## Fumarylacetoacetate hydrolase (NCU07506) in Neurospora crassa

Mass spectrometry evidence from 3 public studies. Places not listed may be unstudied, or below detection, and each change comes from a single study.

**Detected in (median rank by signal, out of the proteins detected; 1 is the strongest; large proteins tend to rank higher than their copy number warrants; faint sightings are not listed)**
conidia [no. 770 of 3600 (1 study)]
cultured cells [no. 820 of 3200 (2 studies, 690 to 960)]
mycelium [no. 900 of 3600 (1 study)]